## Bacillus subtilis crh – HPr-like protein Crh

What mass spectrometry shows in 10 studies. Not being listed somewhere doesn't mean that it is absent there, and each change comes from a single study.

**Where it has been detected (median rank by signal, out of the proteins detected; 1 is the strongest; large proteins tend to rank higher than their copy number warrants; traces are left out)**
- spores and germinating cells — rank 500 of 1500 (1 study)
- cultured cells — rank 920 of 1700 (6 studies, 300 to 1100)
- pellicle biofilm — rank 1200 of 2500 (1 study)
- spores — rank 1000 of 1800 (1 study)

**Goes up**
- 3% ethanol (60 min) vs untreated [Bacillus subtilis PY79 wild-type cells]: 2.8-fold (n=3)
- 3% ethanol (60 min) vs untreated, in stressosome deletion strain [Bacillus subtilis PY79 cells with clean deletion of rsbRA-rsbS and all other stressosome components]: 4.7-fold (n=3)
- 3% ethanol (60 min) vs untreated, in rsbRA/rsbS stop-codon strain [Bacillus subtilis PY79 cells with stop codons in rsbRA and rsbS and deletion of other stressosome components]: 5.3-fold (n=3)
- 30 min at 54 °C vs before heat shock, ymcA deletion [Bacillus subtilis cultures grown in LB medium at 37 °C]: 2.2-fold (n=3)
- 60 min at 54 °C vs before heat shock, ymcA deletion [Bacillus subtilis cultures grown in LB medium at 37 °C]: 3.1-fold (n=3)
- transition phase vs late exponential phase, wild type [Bacillus subtilis 168 cells grown in LB]: 2.3-fold (n=4)
- transition phase vs late exponential phase, ymcA deletion [Bacillus subtilis 168 cells grown in LB]: 1.7-fold (n=4)
- transition phase vs late exponential phase, (p)ppGpp0 mutant [Bacillus subtilis 168 cells grown in LB]: 1.6-fold (n=4)
- 32 h vs 8 h of biofilm growth [pellicle biofilm of Bacillus subtilis NCIB 3610]: 2.4-fold (n=3)
- moderate high-pressure superdormant spores vs initial dormant spores [spores of Bacillus subtilis strain PS533]: quantified only in Superdormant (n=4)

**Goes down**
- ymcA deletion vs wild type, late exponential phase [Bacillus subtilis 168 cells grown in LB]: 1.5-fold (n=4)
- ymcA deletion vs (p)ppGpp0 parent, late exponential phase [Bacillus subtilis 168 cells grown in LB]: 1.7-fold (n=4)